== PDP1 – [Pyruvate dehydrogenase [acetyl-transferring]]-phosphatase 1, mitochondrial in Sus scrofa [F1RY43] ==

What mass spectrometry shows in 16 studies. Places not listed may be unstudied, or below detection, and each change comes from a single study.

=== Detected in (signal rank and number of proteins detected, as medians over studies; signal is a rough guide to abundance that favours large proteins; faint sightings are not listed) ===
left ventricle [no. 640 of 5000 (1 study)]
right ventricle [no. 670 of 5000 (1 study)]
left atrium [no. 680 of 5200 (1 study)]
right atrium [no. 680 of 5200 (1 study)]
artery [no. 580 of 2100 (1 study)]
skeletal muscle [no. 740 of 3000 (1 study)]
heart [no. 980 of 2400 (1 study)]
oocytes [no. 890 of 1700 (1 study)]
cerebral cortex [no. 1500 of 4600 (1 study)]
heart left ventricle [no. 1100 of 2400 (2 studies, 760 to 1400)]
caudate nucleus [no. 1600 of 5100 (1 study)]
anterior pituitary cells [no. 1800 of 6400 (1 study)]
stomach fundus [no. 1300 of 2400 (1 study)]
sperm [no. 1200 of 1700 (1 study)]
pituitary gland [no. 2400 of 6400 (1 study)]
longissimus dorsi muscle [no. 2400 of 5100 (1 study)]
lung [no. 3000 of 6100 (1 study)]
lung [no. 2800 of 4600 (1 study)]
granulosa cells [no. 2900 of 4300 (1 study)]

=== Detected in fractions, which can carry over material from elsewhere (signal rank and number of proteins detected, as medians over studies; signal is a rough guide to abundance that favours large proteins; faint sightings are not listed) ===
artery, decellularized extracellular matrix [no. 440 of 2400 (1 study)]

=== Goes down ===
skeletal muscle (tibialis cranialis) of 3.5-month-old pigs; Duchenne muscular dystrophy model (DMD exon 52 deletion) vs wild type: 2.1x (n=3)